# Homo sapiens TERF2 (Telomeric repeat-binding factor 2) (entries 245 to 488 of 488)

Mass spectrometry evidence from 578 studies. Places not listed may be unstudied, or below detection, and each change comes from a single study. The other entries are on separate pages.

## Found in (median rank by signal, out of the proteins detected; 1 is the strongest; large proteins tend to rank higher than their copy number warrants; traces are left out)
- synovial membrane: rank 3700 of 7000 (1 study)
- HFFF-TERT fibroblasts (Homo sapiens with Vaccinia virus): rank 3700 of 6900 (2 studies, 3500 to 3900)
- lentoid bodies: rank 4100 of 8700 (1 study)
- induced hepatocytes: rank 3400 of 5900 (1 study)
- induced pluripotent stem cells: rank 3900 of 7800 (11 studies, middle half 3400 to 4300)
- HT-29 cells: rank 4000 of 8300 (4 studies, 2800 to 4400)
- bladder cancer cell lines: rank 3100 of 4900 (1 study)
- foreskin fibroblasts: rank 4200 of 9000 (1 study)
- Caco-2 cells: rank 3400 of 5800 (2 studies, 2400 to 4400)
- neutrophils: rank 3200 of 5000 (1 study)
- U-87 MG cells: rank 4000 of 7900 (2 studies, 3800 to 4100)
- A375R cells: rank 3400 of 5600 (1 study)
- pelvis: rank 3300 of 5400 (1 study)
- Mono-Mac-6 cells: rank 3500 of 6000 (1 study)
- GP2d cells: rank 3700 of 6700 (1 study)
- LGG275 astrocytoma cells: rank 3300 of 5300 (1 study)
- SUM159PT cells: rank 3500 of 6000 (4 studies, 3000 to 3700)
- bile duct: rank 3100 of 4600 (1 study)
- PEO1 cells: rank 3600 of 6300 (1 study)
- brain: rank 3600 of 6300 (1 study)
- OV231 cells: rank 3900 of 7200 (1 study)
- HT-1080 cells: rank 4200 of 8500 (2 studies, 3800 to 4700)
- glioma stem cells: rank 4200 of 8500 (2 studies, 3900 to 4600)
- BT-474 cells: rank 3600 of 6100 (3 studies, 2100 to 3900)
- KCNR cells: rank 4300 of 8700 (1 study)
- MCF-7 cells: rank 4000 of 7400 (13 studies, middle half 3500 to 4300)
- LNCaP cells: rank 3700 of 6300 (5 studies, 1500 to 6000)
- high-grade glioma: rank 3100 of 4600 (1 study)
- HepG2 cells: rank 4100 of 7800 (11 studies, middle half 3200 to 4700)
- Calu-3 cells (Homo sapiens with Severe acute respiratory syndrome coronavirus 2): rank 4000 of 7400 (3 studies, 3300 to 4400)
- KM12C cells: rank 3800 of 6800 (1 study)
- skin tumor: rank 3800 of 6500 (1 study)
- gastric cancer cell lines: rank 4100 of 7500 (1 study)
- Mast97 cells: rank 4400 of 8700 (1 study)
- DKFZ-BT66 cells: rank 3600 of 5700 (1 study)
- Ishikawa cells: rank 3900 of 6800 (1 study)
- OVCAR-3 cells: rank 4400 of 8700 (2 studies, 3500 to 5400)
- colorectal cancer organoids: rank 3800 of 6300 (2 studies, 3700 to 3900)
- Calu-3 cells: rank 4100 of 7400 (2 studies, 3900 to 4400)
- iPSC-derived midbrain progenitor cells: rank 3900 of 6700 (1 study)
- MDA-MB-231-LM2 cells: rank 3600 of 5600 (1 study)
- DU145 cells: rank 3700 of 6000 (1 study)
- colorectal tumor: rank 4800 of 10000 (1 study)
- LNCaP AI cells: rank 3900 of 6700 (1 study)
- EA.hy926 cells: rank 4300 of 7900 (2 studies, 3400 to 5100)
- ME-1 cells: rank 3700 of 5800 (1 study)
- A549-hACE2 cells (Homo sapiens with Severe acute respiratory syndrome coronavirus 2): rank 3900 of 6700 (1 study)
- THP-1 cells (Homo sapiens with Semliki Forest virus): rank 3400 of 4900 (1 study)
- NT2-D1 cells: rank 3300 of 4800 (1 study)
- SK-MEL-28 cells: rank 5000 of 11000 (1 study)
- BLM cells: rank 4300 of 7700 (1 study)
- A549-hACE2 cells: rank 4000 of 6700 (1 study)
- osteoblasts: rank 4100 of 7100 (1 study)
- A431 cells: rank 4400 of 8000 (2 studies, 3500 to 5200)
- UM-UC-3 cells: rank 3500 of 5200 (1 study)
- iPSC-derived macrophages: rank 4200 of 7200 (2 studies, 2100 to 6200)
- Caco-2 cells (Homo sapiens with Severe acute respiratory syndrome coronavirus 2): rank 3600 of 5200 (3 studies, 3100 to 4400)
- MFM223 and MDA-MB-231 cells: rank 4100 of 6900 (1 study)
- mesenchymal stem cells: rank 4100 of 6900 (2 studies, 3600 to 4700)
- glioblastoma cells: rank 4700 of 8700 (2 studies, 3800 to 5500)
- vertebra bone marrow: rank 3700 of 5400 (1 study)
- TIG-3 cells: rank 4100 of 6700 (1 study)
- kidney tubular epithelial cells: rank 4800 of 9200 (1 study)
- VCaP cells: rank 4300 of 7100 (1 study)
- HUVEC-CS cells: rank 3900 of 5900 (1 study)
- dermal microvascular endothelial cells: rank 4100 of 6700 (2 studies, 3900 to 4300)
- MRC-5 cells (Homo sapiens with Simian adenovirus Y25 with Severe acute respiratory syndrome coronavirus 2): rank 3900 of 5900 (1 study)
- mesangial cells: rank 4200 of 6800 (1 study)
- choroid plexus organoids: rank 4100 of 6300 (1 study)
- pancreas: rank 4100 of 6300 (2 studies, 4000 to 4200)
- HAP1 cells: rank 4400 of 7200 (6 studies, 2600 to 5700)
- HFFF2 cells (Homo sapiens with Human betaherpesvirus 5): rank 4300 of 6800 (1 study)
- MRC-5 cells: rank 4000 of 5900 (1 study)
- iPSC-derived endothelial cells: rank 4300 of 6700 (1 study)
- astrocytes (Homo sapiens with Human immunodeficiency virus 1 with Severe acute respiratory syndrome coronavirus 2): rank 3900 of 5600 (1 study)
- MM6 cells: rank 4000 of 5900 (1 study)
- urothelial cells (Homo sapiens with BK polyomavirus): rank 4500 of 7500 (1 study)
- U1 cells (Homo sapiens with Human immunodeficiency virus 1): rank 4200 of 6400 (1 study)
- valve interstitial cells: rank 4600 of 7600 (1 study)
- retinal pigment epithelium: rank 4400 of 7100 (1 study)
- lung: rank 5200 of 9800 (2 studies, 4700 to 5800)
- GAMG cells: rank 4500 of 7400 (1 study)
- GSC456 glioblastoma stem cells: rank 4400 of 7000 (1 study)
- A-498 cells: rank 4600 of 7400 (1 study)
- RCC4 cells: rank 4300 of 6300 (1 study)
- organotypic epidermis: rank 4400 of 6700 (1 study)
- urothelial cells: rank 4700 of 7500 (1 study)
- HUVEC: rank 5100 of 8900 (2 studies, 4900 to 5300)
- enteroids: rank 4300 of 6300 (1 study)
- MCF10A cells: rank 4600 of 7200 (5 studies, 590 to 4900)
- pericytes (Homo sapiens with Human immunodeficiency virus 1 with Severe acute respiratory syndrome coronavirus 2): rank 4400 of 6500 (1 study)
- A2780 cells: rank 4800 of 7600 (2 studies, 4400 to 5200)
- WM239A cells: rank 4700 of 7200 (1 study)
- colon organoids: rank 4800 of 7500 (1 study)
- cancer-associated fibroblasts: rank 4400 of 6400 (1 study)
- LPS141 cells: rank 4500 of 6600 (1 study)
- renal proximal tubular epithelial cells (Homo sapiens with BK polyomavirus): rank 4800 of 7500 (1 study)
- jejunal mucosa: rank 4400 of 6400 (1 study)
- pericytes: rank 4500 of 6500 (1 study)
- renal proximal tubular epithelial cells: rank 4800 of 7500 (1 study)
- prefrontal cortex: rank 5100 of 8500 (1 study)
- pericytes (Homo sapiens with Severe acute respiratory syndrome coronavirus 2): rank 4500 of 6500 (1 study)
- liver metastasis: rank 4700 of 7000 (1 study)
- aortic endothelial cells: rank 5200 of 8600 (1 study)
- patient-derived tumoroids: rank 4600 of 6600 (1 study)
- pancreatic neuroendocrine neoplasm: rank 4800 of 7000 (1 study)
- SaOS-2 cells: rank 4800 of 7000 (1 study)
- brain endothelial cells: rank 5300 of 8500 (1 study)
- OV81.2 cells: rank 4900 of 7200 (1 study)
- DLD-1 cells: rank 5600 of 9300 (2 studies, 5300 to 5800)
- lung endothelial cells: rank 5300 of 8500 (1 study)
- kidney endothelial cells: rank 5400 of 8500 (1 study)
- PC-3 cells: rank 5000 of 7500 (5 studies, 3600 to 6200)
- iPSC-derived astrocytes (Homo sapiens with JC polyomavirus): rank 5100 of 7600 (1 study)
- ARPE-19 cells: rank 5400 of 8300 (1 study)
- endothelial colony forming cells: rank 5400 of 8300 (1 study)
- cardiac endothelial cells: rank 5500 of 8400 (1 study)
- trophectoderm-like cells: rank 5600 of 8600 (1 study)
- pancreatic tumor: rank 5500 of 8200 (2 studies, 5300 to 5800)
- liver endothelial cells: rank 5600 of 8400 (1 study)
- blood outgrowth endothelial cells: rank 5700 of 8300 (1 study)

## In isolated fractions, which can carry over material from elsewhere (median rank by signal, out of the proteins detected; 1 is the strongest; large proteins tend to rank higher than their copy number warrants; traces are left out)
- REH cells, nucleus: rank 360 of 1400 (1 study)
- SU-DHL-5 cells, chromatin: rank 640 of 3400 (1 study)
- Huh7 cells, nucleus: rank 760 of 4200 (1 study)
- RPE1 cells, chromatin: rank 940 of 4600 (1 study)
- HCT116 cells, nucleus: rank 710 of 2500 (2 studies, 690 to 740)
- HEK293 cells, nucleoplasm: rank 1000 of 4000 (1 study)
- U2OS cells, chromatin: rank 1000 of 3600 (2 studies, 870 to 1100)
- HEK293 cells, chromatin: rank 1300 of 4500 (1 study)

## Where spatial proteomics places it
- nucleus: NCI-H727 cells, Flp-In 293 cells, U2OS cells, HEK293 cells
- chromatin: U2OS cells, A549 cells

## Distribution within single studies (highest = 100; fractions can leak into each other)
- HCC38 cells 100, T47D cells 84, SUM149PT cells 81, BT-20 cells 79, down to CAL-51 cells 54
- embryoid bodies 100, foreskin fibroblasts 47, induced pluripotent stem cells 41
- RKO cells 100, HT-29 cells 78, induced pluripotent stem cells 37
- Kasumi-1 cells 100, HEL92.1.7 cells 92, NB4 cells 90, ML-2 cells 88, down to MM6 cells 30
- Jurkat cells 100, HEK293T cells 59, SK-N-AS cells 51, CAL-33 cells 21
- HCT116 cells 100, HEK293T cells 61, U2OS cells 56, RPE1 cells 30
- HuH-1 cells 100, Huh7 cells 87, HLF cells 60, SNU-387 cells 60, down to HLE cells 28
- Jurkat cells 100, K562 cells 94, SK-MEL-147 cells 70, NCI-H2030 cells 56, down to BLM cells 32
- SW1990 cells 100, AsPC-1 cells 99, MIA PaCa-2 cells 64, Panc 10.05 cells 51, down to PANC-1 cells 30
- Jurkat cells 100, LNCaP cells 92, U2OS cells 59, RKO cells 58, down to GAMG cells 22
- HuH-1 cells 100, Huh7 cells 87, HLF cells 59, SNU-387 cells 58, down to HLE cells 28
- fractions of neural stem cells: nucleus 100, whole 23, cytosol 10

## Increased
- day 25 vs day 0 of differentiation — human cerebral organoids derived from stem cells — 1.4x (n=4)
- day 43 vs day 0 of differentiation — human cerebral organoids derived from stem cells — 1.3x (n=4)
- embryoid bodies vs iPSCs — embryoid bodies differentiated from human hi12 iPSCs vs human hi12 induced pluripotent stem cells — 2.3x (n=3)
- HCMV infection (72 h) vs mock, in wild-type cells — human HFF-1 foreskin fibroblasts — 1.8x (n=4)
- HCMV infection (72 h) vs mock, in ZAP knockout cells — human HFF-1 foreskin fibroblasts — 1.7x (n=4)
- 50 µM mitragynine (24 h) vs DMSO vehicle — human HT-29 colorectal adenocarcinoma cells — 1.5x (n=5)
- Ngn2-induced neurons (18 days) vs hiPSCs — human hiPSC-derived Ngn2-induced neurons vs human hiPSCs — 6x (n=2)
- day 2 vs day 0 of neuronal differentiation — H9 human embryonic stem cells differentiating into induced neurons by NGN2 induction — 1.4x (n=2)
- day 4 vs day 0 of neuronal differentiation — H9 human embryonic stem cells differentiating into induced neurons by NGN2 induction — 1.4x (n=2)
- day 6 vs day 0 of neuronal differentiation — H9 human embryonic stem cells differentiating into induced neurons by NGN2 induction — 1.6x (n=2)
- day 8 vs day 0 of neuronal differentiation — H9 human embryonic stem cells differentiating into induced neurons by NGN2 induction — 1.8x (n=2); this study has 2 more such comparisons
- day 7 of neuronal induction vs undifferentiated iPSCs — human iPSC-derived cells carrying doxycycline-inducible NGN2, cultured feeder-free — 2x (n=3)
- day 14 of neuronal induction vs undifferentiated iPSCs — human iPSC-derived cells carrying doxycycline-inducible NGN2, cultured feeder-free — 1.9x (n=3)
- day 7 of neuronal differentiation vs undifferentiated iPSCs — human KOLF2.1J iPSCs differentiated into neurons in culture — 1.8x (n=5)
- day 10 of neuronal differentiation vs undifferentiated iPSCs — human KOLF2.1J iPSCs differentiated into neurons in culture — 1.5x (n=5)
- day 14 of neuronal differentiation vs undifferentiated iPSCs — human KOLF2.1J iPSCs differentiated into neurons in culture — 1.6x (n=5)
- day 28 of neuronal differentiation vs undifferentiated iPSCs — human KOLF2.1J iPSCs differentiated into neurons in culture — 1.6x (n=5)
- day 1 vs day 0 of doxycycline-induced NGN3 differentiation — human NGN3-inducible iPSC-derived neurons (NGN3m line) differentiated in culture — 1.6x (n=3)
- day 3 vs day 0 of doxycycline-induced NGN3 differentiation — human NGN3-inducible iPSC-derived neurons (NGN3m line) differentiated in culture — 2.2x (n=3)
- day 5 vs day 0 of doxycycline-induced NGN3 differentiation — human NGN3-inducible iPSC-derived neurons (NGN3m line) differentiated in culture — 2.1x (n=3)
- chronic BRAF-inhibitor resistant vs parental, both DMSO-treated — human K029A melanoma cells — 2.6x (n=3)
- PMA vs untreated, in SNORD127-inactivated cells — human K562 cells with SNORD127 gene inactivated — 1.7x (n=3)
- PMA vs untreated, in SNORD98-inactivated cells — human K562 cells with SNORD98 gene inactivated — 1.5x (n=4)
- PMA vs untreated, in SNORD91A-inactivated cells — human K562 cells with SNORD91A gene inactivated — 1.5x (n=4)
- hepatocellular carcinoma tumor vs adjacent non-tumor tissue — liver tissue from patients with hepatocellular carcinoma — 1.7x (n=124)
- lymphocyte-rich hepatocellular carcinoma vs adjacent normal tissue — formalin-fixed paraffin-embedded liver tissue from patients with hepatocellular carcinoma — 3.8x (n=13)
- MALAT1 knockdown vs negative control — human LM3 hepatocellular carcinoma cells — quantified only in MALAT1 knockdown (n=3)
- differentiated vs undifferentiated, wild type — human SH-SY5Y neuroblastoma cells — 1.8x (n=3)
- SW620 vs SW480 cells — human SW620 colorectal adenocarcinoma cells vs human SW480 colorectal adenocarcinoma cells — 1.6x (n=3)

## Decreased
- gemcitabine plus JNK-IN-8 vs gemcitabine alone — human A375 melanoma cells — 1.5x (n=3)
- EBV infection (2 days) vs uninfected — primary B cells isolated from human peripheral blood and cultured — 1.5x (n=3)
- EBV infection (4 days) vs uninfected — primary B cells isolated from human peripheral blood and cultured — 1.8x (n=3)
- EBV infection (7 days) vs uninfected — primary B cells isolated from human peripheral blood and cultured — 1.9x (n=3)
- EBV infection (14 days) vs uninfected — primary B cells isolated from human peripheral blood and cultured — 1.9x (n=3)
- EBV infection (28 days) vs uninfected — primary B cells isolated from human peripheral blood and cultured — 2.1x (n=3)
- cortical organoids (BrainPhys medium) vs undifferentiated iPSCs — 10-week cortical organoids differentiated from human induced pluripotent stem cells vs human induced pluripotent stem cells (UCLiOO017-A-1 line) — 1.9x (n=3)
- STM METTL3 inhibitor vs DMSO — secreted proteins in conditioned medium of cultured human cells — 1.7x (n=4)
- doxycycline-induced EWSR1-FLI1 knockdown vs untreated — human EW-1 Ewing sarcoma cells with doxycycline-inducible EWSR1-FLI1 shRNA — 1.7x (n=3)
- ATP5F1B knockout vs wild type — human HEK293 cells — 2x (n=3)
- cysteine-free medium vs complete medium (24 h) — human HEK293T cells — 2.2x (n=4)
- replicative senescent vs proliferative — NP-40-insoluble fraction of human IMR90 lung fibroblasts — 1.8x (n=4)
- Inflachromene (5 days) vs untreated — proliferative early-passage human IMR90 lung fibroblasts — 1.6x (n=3)
- iPSC-derived endothelial cells (day 21) vs undifferentiated iPSCs — human iPSC-derived endothelial cells vs human induced pluripotent stem cells — 2.4x (n=3)
- day 21 of differentiation vs day 0 iPSCs — human Ff-I01 iPSCs differentiated into hepatocyte-like cells in 2D culture — 1.5x (n=3)
- 10 nM R1881 vs ethanol vehicle — human LNCaP cells grown in charcoal-stripped serum medium — 1.7x (n=3)
- palbociclib (7 days) vs DMSO, in serum-containing medium — human MDA-MB-231 breast cancer cells — 1.6x (n=2)
- palbociclib (7 days) vs DMSO, serum-free medium for the last 24 h — human MDA-MB-231 breast cancer cells — 1.6x (n=3)
- DNMT3L knockout vs wild type — chromatin-enriched fraction of human H9 naive pluripotent stem cells — 2x (n=3)
- radioresistant OE33R vs parental radiosensitive OE33P — human OE33 oesophageal adenocarcinoma cells — 1.8x (n=4)
- PC3 prostate cancer cells vs benign RWPE-1 cells, both in MEM — human PC3 prostate cancer cells vs human RWPE-1 benign prostate epithelial cells — 1.9x (n=3)
- day 18 vs day 0 of neuronal induction, 2D culture — human ReNcell neural stem cells differentiated into neurons — 1.6x (n=2)
- day 18 vs day 0 of neuronal induction, 3D culture — human ReNcell neural stem cells differentiated into neurons — 1.8x (n=2)
- heterozygous USP7 knockout vs wild type, differentiated — human SH-SY5Y neuroblastoma cells — 1.8x (n=3)
- FT671 vs DMSO, undifferentiated — human SH-SY5Y neuroblastoma cells — 2.1x (n=3)
- differentiation for 10 days vs undifferentiated, wild type — human SH-SY5Y neuroblastoma cells — 1.7x (n=3)
- reconditioning with whole blood vs decellularized — tissue-engineered human veins — 1.5x (n=15)

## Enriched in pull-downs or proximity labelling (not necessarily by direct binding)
- EHMT2-BirA*Flag pull-down vs BirA*Flag alone — streptavidin pull-downs from human HEK293 cells — 7.2x (n=3)
- nucleosome pull-down vs empty beads — streptavidin-bead pull-downs from human HEK293T cell lysate — 17x (n=3)
- chromatosome (unmodified H1.2) pull-down vs empty beads — streptavidin-bead pull-downs from human HEK293T cell lysate — 13x (n=3)
- anti-DCAF1 pull-down vs IgG pull-down, VPR08 (150)-treated cells — immunoprecipitates from human JJN3 myeloma cells — 3.5x (n=3)
- BirA*-ZNF524 wild type vs BirA*-ZNF524 ZF2 mutant proximity labeling — streptavidin pull-downs of BirA*-ZNF524 from nuclear extracts of human U2OS cells — quantified only in ZNF524 WT (n=4)
- anti-SUMO2/3 IP vs control IgG IP, in wild-type cells — immunoprecipitates from human U2OS cells — quantified only in WT SUMO2/3 IP (n=3)
- anti-SUMO2/3 IP vs control IgG IP, in SENP3 knockout cells — immunoprecipitates from human U2OS cells — quantified only in KO SUMO2/3 IP (n=3)
- TRF2 ChIP vs IgG ChIP — anti-telomere-factor ChIP pull-downs of crosslinked chromatin from human U2OS cells — 18000x (n=4)
- ZBTB48 ChIP vs IgG ChIP — anti-telomere-factor ChIP pull-downs of crosslinked chromatin from human U2OS cells — 33x (n=4)
- telomere-targeting sgRNA vs GAL4 control sgRNA — dCas9-GFP pull-downs of crosslinked chromatin from human U2OS cells — 330x (n=4)
- TRF2 ChIP vs IgG ChIP — anti-TRF2 ChIP from crosslinked human U2OS cells vs anti-IgG ChIP from crosslinked human U2OS cells — 3600x (n=4)
- TurboID-TAp53β pull-down vs TurboID alone — streptavidin pull-downs from human U2OS Flp-In T-REx cells expressing TurboID fusions, induced with tetracycline for 24 h — quantified only in TAp53β (n=3)
- TurboID-Δ133p53β pull-down vs TurboID alone — streptavidin pull-downs from human U2OS Flp-In T-REx cells expressing TurboID fusions, induced with tetracycline for 24 h — quantified only in Δ133p53β (n=3)
- TurboID-Δ40p53α pull-down vs TurboID alone — streptavidin pull-downs from human U2OS Flp-In T-REx cells expressing TurboID fusions, induced with tetracycline for 24 h — quantified only in Δ40p53α (n=3)

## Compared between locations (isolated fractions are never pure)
- nucleus vs cytosol, resting cells — Homo sapiens CD4+ T cells — 8.2x higher (n=3)
- isolated cerebral vessels vs bulk cortical tissue — cortical brain tissue of healthy adult humans — 3x higher (n=4)
- nucleus vs cytoplasm in mock-infected cells — Homo sapiens cultured cells — 35x higher (n=4)
- nuclear fraction vs cytoplasmic fraction — Homo sapiens HEK293F cells — 4.6x higher (n=4)
- HT-29 cells vs iPSCs — Homo sapiens — 2.1x higher (n=3)
- HUVECs vs iPSCs — Homo sapiens — 2.5x lower (n=3)
- CD44-negative GLAST-negative oligodendrocyte-like cells vs CD44-positive GLAST-positive astrocyte-like cells — sorted cells of the IDH1-mutant astrocytoma-derived line LGG275 after growth factor withdrawal — 1.8x higher (n=3)
- nucleus vs whole cell input — human neural stem cells — 4.3x higher (n=4)
- nucleus vs cytosol — human neural stem cells — 9.5x higher (n=4)
- hSYN1::dTomato+ neurons vs SOX2::EGFP+ progenitors at day 40 — Homo sapiens — 1.4x higher (n=3)
- hSYN1::dTomato+ neurons vs SOX2::EGFP+ progenitors at day 60 — Homo sapiens — 1.4x higher (n=3)
- hSYN1::dTomato+ neurons vs SOX2::EGFP+ progenitors at day 90 — Homo sapiens — 1.3x higher (n=3)
- RKO cells vs iPSCs — Homo sapiens — 2.7x higher (n=3)

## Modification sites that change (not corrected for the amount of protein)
- S365 phosphorylation (Q15554): hypoxia and glucose deprivation vs normoxia and glucose-replete — human 5637 bladder cancer cells — 2.5x lower (n=3)
- S365 phosphorylation (Q15554): orthochromatic stage vs polychromatophilic stage — FACS-sorted erythroid cells from in vitro differentiation of human CD34+ hematopoietic stem and progenitor cells — 2.8x lower (n=4)
- S365 phosphorylation (Q15554): MRTX1257 (24 h) vs DMSO — human NCI-H358 lung cancer cells — 2.3x lower (n=4)
- S365 phosphorylation (Q15554): Salmonella infection (30 min) vs uninfected — human HCT116 cells — 2x lower (n=3)
- S365 phosphorylation (Q15554): MRTX1257 (24 h) vs DMSO — human MIA PaCa-2 pancreatic cancer cells — 1.8x lower (n=4)
- S365 phosphorylation (Q15554): cisplatin for 24 h vs untreated, V5-CT45 cells — human OVCAR5 ovarian cancer cells — 2x lower (n=4)
- S365 phosphorylation (Q15554): vvDD-IL2 vaccinia virus infection vs mock — human PANC-1 pancreatic carcinoma cells — 1.4x lower (n=4)
- S365 phosphorylation (Q15554): USP7 inhibitor (2 h) vs untreated — human retinal pigment epithelial cells — 1.8x lower (n=3)
- S365 phosphorylation (Q15554): USP7 inhibitor (4 h) vs untreated — human retinal pigment epithelial cells — 1.6x lower (n=2)
- S365 phosphorylation (Q15554): DYRK1B-SFB overexpression (doxycycline, 36 h) vs DYRK1B control line — human RPE1 epithelial cells — 2.1x lower (n=2)
- S365 phosphorylation (Q15554): DYRK1A(WT)-SFB overexpression vs parental — human RPE-1 retinal pigment epithelial cells — 2.7x lower (n=4)
- S365 phosphorylation (Q15554): kinase-dead DYRK1A(K188R)-SFB vs wild-type DYRK1A-SFB overexpression — human RPE-1 retinal pigment epithelial cells — 2.4x higher (n=4)
- S365 phosphorylation (Q15554): SCF (30 min) vs untreated — human skin-derived mast cells cultured from skin — 2.7x higher (n=3)
- S365 phosphorylation (Q15554): SCF (8 min) vs untreated — human skin-derived mast cells cultured from skin — 2.4x higher (n=3)
- S365 phosphorylation (Q15554): SCF (30 min) vs untreated — human skin-derived mast cells cultured from foreskin tissue — 2.7x higher (n=3)
- S365 phosphorylation (Q15554): MRTX1257 (24 h) vs DMSO — human SW837 colorectal cancer cells — 1.3x lower (n=4)
- S422 phosphorylation (Q15554): cisplatin for 24 h vs untreated, V5 control cells — human OVCAR5 ovarian cancer cells — 1.8x higher (n=4)
- S422 phosphorylation (Q15554): cisplatin for 24 h vs untreated, V5-CT45 cells — human OVCAR5 ovarian cancer cells — quantified only in CT45 untreated (n=4)